**BTK Tyrosine-protein kinase, Gallus gallus [A0A8V0YMS2]**

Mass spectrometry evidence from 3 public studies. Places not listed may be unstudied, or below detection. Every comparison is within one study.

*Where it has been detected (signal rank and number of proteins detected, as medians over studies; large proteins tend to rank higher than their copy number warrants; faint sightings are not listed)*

• bursa of Fabricius (Gallus gallus with Reticuloendotheliosis virus)	rank 340 of 5600 (1 study)
• DT40 cells	rank 590 of 5100 (2 studies, 430 to 740)

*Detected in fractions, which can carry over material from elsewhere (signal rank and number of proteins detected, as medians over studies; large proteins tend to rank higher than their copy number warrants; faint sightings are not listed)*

• DT40 cells, chromatin	rank 540 of 4200 (1 study)